== SNRPC – U1 small nuclear ribonucleoprotein C in Homo sapiens (entries 1 to 247 of 742) ==

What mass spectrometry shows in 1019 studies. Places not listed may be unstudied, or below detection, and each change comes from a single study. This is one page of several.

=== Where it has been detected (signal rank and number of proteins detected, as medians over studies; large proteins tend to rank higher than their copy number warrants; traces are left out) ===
amniotic fluid cells; rank 120 of 2700 (1 study)
BT40 cells; rank 210 of 4600 (1 study)
IMR-90 cells; rank 350 of 7500 (1 study)
Flp-In 293 cells; rank 390 of 7700 (1 study)
HEK293 Flp-In cells; rank 410 of 8400 (1 study)
imBMEP-A cells; rank 310 of 3500 (1 study)
SK-N-BE(2)-C cells; rank 380 of 4700 (1 study)
LP-1 cells; rank 540 of 8100 (1 study)
frontal lobe; rank 340 of 3000 (1 study)
hematopoietic stem cells; rank 380 of 3500 (1 study)
IMR-32 cells; rank 360 of 3200 (1 study)
colon cancer cells; rank 520 of 6100 (1 study)
HMy2.C1R cells; rank 600 of 7700 (1 study)
colorectal cancer organoids; rank 560 of 6200 (3 studies, 220 to 3100)
HEK293T cells (Homo sapiens with Severe acute respiratory syndrome coronavirus 2); rank 520 of 5200 (1 study)
OPM-2 cells; rank 680 of 8100 (1 study)
HSC-6 cells; rank 450 of 3200 (1 study)
A375R cells; rank 610 of 5600 (1 study)
Huh7 xenograft tumor (Homo sapiens with Mus musculus); rank 560 of 4400 (1 study)
trophectoderm-like cells; rank 810 of 8600 (1 study)
A549-ACE2 cells (Homo sapiens with Severe acute respiratory syndrome-related coronavirus); rank 660 of 5700 (1 study)
EBC-1 cells; rank 630 of 5000 (2 studies, 450 to 810)
Huh7 cells (Homo sapiens with Dengue virus); rank 390 of 1800 (1 study)
endometrium; rank 570 of 4000 (1 study)
B-ALL cells; rank 390 of 1800 (1 study)
prostate cancer organoids; rank 790 of 7100 (1 study)
mammary xenograft tumor (Homo sapiens with Mus musculus); rank 860 of 8100 (1 study)
KM12SM cells; rank 780 of 6700 (1 study)
143B cells; rank 640 of 4500 (1 study)
NLF cells; rank 580 of 3600 (1 study)
lymphoma cell lines; rank 940 of 9100 (1 study)
SW620 cells; rank 790 of 6500 (5 studies, 530 to 2900)
T-REx-293 cells; rank 830 of 7100 (2 studies, 460 to 1200)
neural progenitor cells; rank 680 of 4700 (4 studies, 420 to 1000)
neuroblastoma cells; rank 280 of 800 (1 study)
SK-MEL-239 cells; rank 680 of 4700 (1 study)
kidney organoids; rank 620 of 3800 (2 studies, 340 to 900)
BeWo b30 cells; rank 640 of 4000 (1 study)
HGEK-16 gingival keratinocytes (Homo sapiens with Aggregatibacter aphrophilus with Aggregatibacter actinomycetemcomitans); rank 580 of 3300 (1 study)
mobilized peripheral blood CD34+ cells; rank 920 of 8300 (1 study)
KM12C cells; rank 850 of 6800 (1 study)
leukemic stem/progenitor cells; rank 930 of 7800 (1 study)
EA.hy926 cells; rank 940 of 7900 (2 studies, 600 to 1300)
OMM2.5 cells; rank 620 of 3400 (1 study)
A549-ACE2 cells; rank 780 of 5400 (2 studies, 630 to 940)
A549-ACE2 cells (Homo sapiens with Severe acute respiratory syndrome coronavirus 2); rank 780 of 5400 (2 studies, 650 to 920)
SK-BR-3 cells; rank 720 of 4500 (2 studies, 400 to 1000)
NBL-S cells; rank 670 of 3900 (1 study)
iPSC-derived dopaminergic neurons; rank 1000 of 8800 (1 study)
KARPAS-45 cells; rank 630 of 3400 (1 study)
P12-ICHIKAWA cells; rank 630 of 3300 (1 study)
PANC-1 and stellate cell co-culture; rank 520 of 2200 (1 study)
ALL-SIL cells; rank 640 of 3300 (1 study)
HUVEC-CS cells; rank 880 of 5900 (1 study)
SCC-25 cells; rank 650 of 3300 (1 study)
medulloblastoma tumor; rank 1100 of 8300 (1 study)
Jurkat cells; rank 820 of 5000 (18 studies, middle half 640 to 1100)
HGEK-16 gingival keratinocytes; rank 650 of 3100 (1 study)
HMEC-1 cells; rank 670 of 3300 (1 study)
Huh7 cells (Homo sapiens with Zika virus); rank 500 of 1800 (1 study)
HEL cells; rank 870 of 5500 (1 study)
HEK293 cells; rank 910 of 6000 (45 studies, middle half 650 to 1500)
H460 cells; rank 960 of 6500 (1 study)
lung endothelial cells; rank 1100 of 8500 (1 study)
endothelial colony forming cells; rank 1100 of 8300 (1 study)
prostate cancer cells; rank 1100 of 8400 (2 studies, 920 to 1300)
RPMI-8226 cells; rank 840 of 4900 (3 studies, 790 to 980)
NCI-H2030 cells; rank 900 of 5600 (2 studies, 780 to 1000)
SK-MEL-147 cells; rank 1100 of 8000 (1 study)
jejunal enteroids; rank 1000 of 6700 (1 study)
kidney endothelial cells; rank 1100 of 8500 (1 study)
MD55A3 cells; rank 1100 of 7700 (1 study)
LOUCY cells; rank 750 of 3600 (1 study)
iPSC-derived midbrain progenitor cells; rank 1000 of 6700 (1 study)
induced hepatocytes; rank 950 of 5900 (1 study)
T-ALL cells; rank 870 of 4800 (2 studies, 310 to 1400)
Huh7 cells (Homo sapiens with Poliovirus); rank 540 of 1800 (1 study)
A549 cells (Homo sapiens with Severe acute respiratory syndrome coronavirus 2); rank 850 of 4500 (3 studies, 610 to 3200)
chorionic villus; rank 340 of 680 (1 study)
HGEK-16 gingival keratinocytes (Homo sapiens with Aggregatibacter aphrophilus); rank 750 of 3300 (1 study)
brain endothelial cells; rank 1200 of 8500 (1 study)
NT2-D1 cells; rank 900 of 4800 (1 study)
iPSC-derived cardiomyocytes; rank 1000 of 6300 (4 studies, 810 to 1200)
HGEK-16 gingival keratinocytes (Homo sapiens with Aggregatibacter actinomycetemcomitans); rank 750 of 3300 (1 study)
mature monocyte-derived dendritic cells (Homo sapiens with human herpesvirus 1); rank 800 of 3800 (1 study)
mature monocyte-derived dendritic cells (Homo sapiens with human herpesvirus 2); rank 810 of 3800 (1 study)
monocyte-derived mature dendritic cells (Homo sapiens with Human alphaherpesvirus 2); rank 820 of 3900 (1 study)
Merkel cell carcinoma xenograft tumor (Homo sapiens with Mus musculus); rank 1400 of 11000 (1 study)
CCRF-CEM cells; rank 800 of 3600 (1 study)
SU-DIPGXIII cells; rank 680 of 2600 (1 study)
liver endothelial cells; rank 1200 of 8400 (1 study)
NCI-H1975 cells; rank 1200 of 7900 (1 study)
NCI-H292 cells; rank 1000 of 6000 (1 study)
microglia; rank 1200 of 7200 (1 study)
BLM cells; rank 1200 of 7700 (1 study)
HPB-ALL cells; rank 780 of 3200 (1 study)
mature monocyte-derived dendritic cells; rank 850 of 3800 (1 study)
monocyte-derived mature dendritic cells (Homo sapiens with Human alphaherpesvirus 1); rank 860 of 3900 (1 study)
SUP-T1 cells; rank 720 of 2700 (2 studies, 490 to 950)
medulloblastoma; rank 1200 of 7700 (2 studies, 1000 to 1400)
SEM cells; rank 1300 of 8100 (1 study)
HEK293T cells; rank 1000 of 5300 (44 studies, middle half 740 to 1400)
A431 cells; rank 1200 of 7900 (3 studies, 800 to 2800)
peripheral blood leukocytes; rank 880 of 4100 (1 study)
CD4+ T cells; rank 1200 of 7700 (3 studies, 550 to 1400)
Ramos cells; rank 930 of 4500 (5 studies, 600 to 3100)
HSB-2 cells; rank 800 of 3300 (1 study)
SK-OV-3 cells; rank 760 of 2900 (5 studies, 390 to 1600)
fibroblasts; rank 970 of 4700 (5 studies, 600 to 3800)
MOLT-16 cells; rank 820 of 3400 (1 study)
SK-N-SH cells; rank 820 of 3300 (1 study)
CuFi-5 cells; rank 870 of 3700 (1 study)
PEER cells; rank 840 of 3400 (1 study)
KMS-34 cells; rank 990 of 4700 (1 study)
pluripotent stem cells; rank 1100 of 5600 (1 study)
monocyte-derived mature dendritic cells; rank 910 of 3900 (1 study)
jejunal enterocytes; rank 1200 of 6200 (1 study)
SET-2 cells; rank 1100 of 5900 (1 study)
SK-MEL-2 cells; rank 1200 of 6600 (1 study)
SW48 cells; rank 860 of 3400 (1 study)
AMO-1 cells; rank 930 of 3900 (2 studies, 360 to 1500)
blood outgrowth endothelial cells; rank 1400 of 8300 (1 study)
cardiac endothelial cells; rank 1400 of 8400 (1 study)
K562 cells; rank 1200 of 6200 (19 studies, middle half 500 to 1900)
WaGa cells (Homo sapiens with Merkel cell polyomavirus); rank 970 of 4200 (1 study)
NB4 cells; rank 1100 of 4900 (2 studies, 710 to 1400)
LS174T cells; rank 1000 of 4700 (2 studies, 880 to 1200)
MRC-5 cells; rank 900 of 3500 (1 study)
LM3 cells; rank 1100 of 5300 (1 study)
stem cell-derived islets; rank 1100 of 4700 (1 study)
BE(2)-C cells; rank 1100 of 5400 (2 studies, 580 to 1700)
OVCAR-8 cells; rank 1200 of 6000 (3 studies, 440 to 2800)
Huh7 cells; rank 1300 of 7200 (11 studies, middle half 1200 to 2000)
OVCAR-3 cells; rank 1300 of 7300 (3 studies, 940 to 1900)
RS4;11 cells; rank 1200 of 5800 (1 study)
HAP1 cells; rank 1300 of 7000 (12 studies, middle half 900 to 2100)
intestine; rank 730 of 2200 (1 study)
memory T cells; rank 1200 of 5500 (1 study)
HepG2 cells; rank 1300 of 6400 (18 studies, middle half 810 to 1800)
Caki-1 cells; rank 930 of 3400 (1 study)
OCI-AML2 cells; rank 1200 of 5200 (2 studies, 800 to 1500)
HBEC3-KT cells; rank 1100 of 4600 (1 study)
Ewing sarcoma cells; rank 1400 of 7300 (1 study)
A375 cells; rank 1200 of 5900 (12 studies, middle half 1000 to 1900)
teratoma; rank 950 of 3400 (1 study)
KG-1a cells; rank 1300 of 6000 (1 study)
RD cells; rank 1400 of 7700 (2 studies, 1200 to 1600)
SK-N-SH cells (Homo sapiens with Japanese encephalitis virus); rank 920 of 3200 (1 study)
AC16 cells (Homo sapiens with Severe acute respiratory syndrome coronavirus 2); rank 1100 of 4400 (1 study)
SK-N-SH cells (Homo sapiens with West Nile virus); rank 930 of 3200 (1 study)
T47D cells; rank 1100 of 4800 (5 studies, 710 to 4300)
peripheral blood leukemia cells; rank 1200 of 5600 (3 studies, 1100 to 1400)
PeTa cells; rank 1000 of 3700 (1 study)
tumor pericytes; rank 1200 of 5600 (1 study)
LPS141 cells; rank 1300 of 6600 (1 study)
SK-HEP-1 cells; rank 1000 of 3600 (1 study)
blastocyst; rank 1300 of 5800 (1 study)
H1299 cells; rank 1400 of 7300 (3 studies, 870 to 1500)
pancreatic cancer cells; rank 1400 of 7000 (2 studies, 790 to 2000)
epithelial cells; rank 890 of 2900 (1 study)
HSMM-C3 cells; rank 1100 of 4100 (1 study)
OCI cells; rank 900 of 2900 (1 study)
neural stem cells; rank 1500 of 8400 (2 studies, 1300 to 1800)
HEL92.1.7 cells; rank 1300 of 5800 (1 study)
glioblastoma primary cells; rank 950 of 3200 (1 study)
MM.1S cells; rank 1300 of 5600 (8 studies, middle half 750 to 1600)
SW1990 cells; rank 1400 of 7000 (1 study)
UM-UC-3 cells; rank 1200 of 5200 (1 study)
SD-1 cells; rank 1300 of 5700 (1 study)
UT-7 cells; rank 1300 of 5900 (1 study)
gastric cancer cell lines; rank 1500 of 7500 (1 study)
MCF-7 cells; rank 1200 of 4700 (29 studies, middle half 820 to 1800)
ECRF24 cells; rank 990 of 3300 (1 study)
cholangiocytes; rank 1500 of 7500 (1 study)
iPSC-derived myoblasts; rank 1300 of 5700 (1 study)
Caki-2 cells; rank 1000 of 3300 (1 study)
hESC-derived organoids; rank 1500 of 7200 (1 study)
MCF10A cells; rank 1200 of 4900 (8 studies, middle half 980 to 1700)
MV4-11 cells; rank 1400 of 6300 (6 studies, 610 to 1700)
ML-2 cells; rank 1300 of 5800 (1 study)
pancreatic tumor; rank 1600 of 7600 (3 studies, 980 to 3200)
HaCaT cells; rank 1000 of 3200 (8 studies, middle half 650 to 1500)
PL-21 cells; rank 1400 of 5700 (1 study)
HPAF-II cells; rank 1300 of 4900 (1 study)
jejunal mucosa; rank 1400 of 6400 (1 study)
OV231 cells; rank 1500 of 7200 (1 study)
THP-1 cells (Homo sapiens with Semliki Forest virus); rank 1300 of 4900 (1 study)
GAMG cells; rank 1500 of 7000 (2 studies, 1200 to 1900)
THP-1 cells; rank 1400 of 5900 (13 studies, middle half 920 to 1500)
alveolar type 2 epithelial cells; rank 930 of 2600 (1 study)
U937 cells; rank 1300 of 5400 (6 studies, 540 to 3000)
U1 cells (Homo sapiens with Human immunodeficiency virus 1); rank 1500 of 6400 (1 study)
Mono-Mac-6 cells; rank 1400 of 6000 (1 study)
Panc-1 cells; rank 1400 of 5900 (6 studies, 410 to 3200)
AML cells; rank 1400 of 6000 (3 studies, 750 to 2900)
SK-N-SH cells (Homo sapiens with Severe acute respiratory syndrome coronavirus 2); rank 1300 of 4600 (1 study)
OCI-AML3 cells; rank 1300 of 5200 (2 studies, 900 to 1800)
induced pluripotent stem cells; rank 1600 of 7500 (16 studies, middle half 910 to 1900)
N/TERT-1 keratinocytes; rank 1500 of 6900 (1 study)
HK-2 cells (Homo sapiens with Severe acute respiratory syndrome coronavirus 2); rank 1200 of 4300 (1 study)
iPSC-derived midbrain dopaminergic neurons; rank 1500 of 6800 (2 studies, 730 to 2300)
thymus; rank 1000 of 3100 (1 study)
naive T cells; rank 1400 of 5400 (1 study)
ACHN cells; rank 1100 of 3400 (1 study)
AC16 cells; rank 1500 of 6500 (2 studies, 860 to 2100)
EOL-1 cells; rank 1400 of 5900 (1 study)
PLB-985 cells; rank 1400 of 5900 (1 study)
DAOY cells; rank 1400 of 5900 (2 studies, 1000 to 1900)
ME-1 cells; rank 1400 of 5800 (1 study)
N/TERT keratinocytes; rank 1300 of 4700 (1 study)
pluripotent stem cell-derived neurons; rank 1200 of 4100 (1 study)
SH-SY5Y cells; rank 1600 of 7300 (14 studies, middle half 740 to 2600)
pancreatic stellate cells; rank 680 of 1300 (1 study)
MDA-MB-231 cells; rank 1300 of 4600 (34 studies, middle half 640 to 1900)
OE33 cells; rank 1300 of 4600 (2 studies, 1200 to 1400)
T cells; rank 1300 of 4800 (4 studies, 960 to 1600)
melanoma; rank 1600 of 7300 (3 studies, 1600 to 4700)
Huh7 cells (Homo sapiens with Severe acute respiratory syndrome coronavirus 2); rank 1500 of 5900 (2 studies, 860 to 2100)
RH36 cells; rank 1300 of 4300 (1 study)
HLE-B3 cells; rank 1300 of 4600 (1 study)
induced regulatory T cells; rank 1100 of 3500 (1 study)
head and neck squamous cell carcinoma tumor; rank 1900 of 9200 (1 study)
NCI-H1650 cells; rank 1100 of 3300 (1 study)
aortic endothelial cells; rank 1500 of 6100 (2 studies, 1100 to 2000)
induced neurons; rank 1500 of 5900 (5 studies, 1300 to 3300)
HUVEC; rank 1700 of 7500 (4 studies, 1100 to 3300)
HPNE cells; rank 1400 of 4900 (1 study)
cardiac organoids; rank 1400 of 5200 (2 studies, 1000 to 1800)
OCI-AML5 cells; rank 1500 of 5900 (1 study)
KG-1 cells; rank 1500 of 6000 (1 study)
H441 cells; rank 1700 of 7600 (3 studies, 1200 to 2300)
CD34+ bone marrow cells; rank 1300 of 4100 (1 study)
KM12 cells; rank 1500 of 5500 (2 studies, 820 to 2100)
lymph node; rank 890 of 2000 (1 study)
pericytes (Homo sapiens with Human immunodeficiency virus 1 with Severe acute respiratory syndrome coronavirus 2); rank 1600 of 6500 (1 study)
A431/CCKBR cells; rank 1200 of 3500 (1 study)
DLD-1 cells; rank 1200 of 3800 (9 studies, middle half 810 to 1600)
PC-3 cells; rank 1700 of 6900 (7 studies, 300 to 2500)
tumor interstitial fluid; rank 950 of 2200 (1 study)
activated CD4+ T cells; rank 1200 of 3400 (1 study)
proximal tubular epithelial cells; rank 1600 of 6400 (1 study)
liver sinusoidal endothelial cells; rank 1700 of 6800 (1 study)
H1688 cells; rank 950 of 2200 (1 study)
H4 cells; rank 1500 of 5100 (1 study)
A2780 cells; rank 1600 of 6100 (4 studies, 650 to 2800)
iPSC-derived endothelial cells; rank 1700 of 6700 (1 study)
bladder cancer cell lines; rank 1400 of 4900 (1 study)